## Polar metabolites of the uninjured tail tip in Xenopus tropicalis tadpoles (negative-ion HILIC)

The posterior 500 µm of intact tails from stage 41–43 Xenopus tropicalis tadpoles was collected and pooled from 25 animals per sample. These tips serve as uninjured tissue in a study of tail regeneration. Polar metabolites were measured by targeted HILIC LC-MS/MS in negative-ion mode.

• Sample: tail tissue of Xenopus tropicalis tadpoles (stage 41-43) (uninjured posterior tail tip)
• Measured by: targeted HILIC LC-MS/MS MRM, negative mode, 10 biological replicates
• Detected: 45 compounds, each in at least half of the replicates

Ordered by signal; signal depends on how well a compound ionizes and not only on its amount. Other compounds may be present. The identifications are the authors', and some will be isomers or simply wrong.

| rank | metabolite |
| --- | --- |
| 1 | Succinic acid |
| 2 | Lactic acid |
| 3 | Kynurenic acid |
| 4 | UDP-Glucose |
| 5 | Linoleic acid |
| 6 | Glutathione |
| 7 | Azelaic acid |
| 8 | Oxaloacetic acid |
| 9 | Itaconic acid |
| 10 | Arachidonic acid |
| 11 | Adenine |
| 12 | UDP-N-acetylglucosamine |
| 13 | Cholesterol sulfate |
| 14 | Palmitic acid |
| 15 | Suberic acid |
| 16 | 4-Hydroxybenzoic acid |
| 17 | Hypoxanthine |
| 18 | Xanthurenic acid |
| 19 | Dihydroxyacetone phosphate or Glyceraldehyde 3-phosphate |
| 20 | Pantothenic acid |
| 21 | N-Acetylneuraminic acid |
| 22 | Citrulline |
| 23 | Glutaric acid |
| 24 | Linolenic acid |
| 25 | N-Acetylaspartylglutamic acid |
| 26 | Glucose |
| 27 | N-Acetylglycine |
| 28 | Inositol |
| 29 | CMP |
| 30 | Citraconic acid |
| 31 | Glucuronic acid |
| 32 | Margaric acid |
| 33 | Pyruvic acid |
| 34 | Sorbitol |
| 35 | 3-Hydroxy-3-methylglutaric acid |
| 36 | Orotic acid |
| 37 | 4-Pyridoxic acid |
| 38 | Adenylosuccinic acid |
| 39 | 2-Aminoadipic acid |
| 40 | N-Acetylglutamic acid |
| 41 | 3-Hydroxypropionic acid |
| 42 | gamma-Aminobutyric acid |
| 43 | Phenylacetic acid |
| 44 | Glycolic acid |
| 45 | Pseudouridine |

Succinate and lactate lead the list, alongside nucleotide sugars such as UDP-glucose and UDP-N-acetylglucosamine and the antioxidant glutathione. Signals from different monitored transitions are not directly comparable, so rank reflects ionization as well as amount.